**mbcA, Mycobacterial cidal antitoxin MbcA, Mycobacterium tuberculosis**

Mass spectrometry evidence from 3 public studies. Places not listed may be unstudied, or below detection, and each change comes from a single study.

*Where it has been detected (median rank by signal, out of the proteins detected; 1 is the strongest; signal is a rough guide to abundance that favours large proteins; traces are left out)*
• cultured cells; rank 1600 of 2600 (1 study)

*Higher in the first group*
• acid stress pH 4.5 vs pH 6.5, in culture filtrate of Mycobacterium tuberculosis clinical isolate S169 cultures: 2.4x (n=3)

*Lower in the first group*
• corramycin (0.125x MIC, 5 d) vs DMSO, in Mycobacterium tuberculosis H37Ra cells grown in 7H9 medium with OADC: 1.6x (n=4)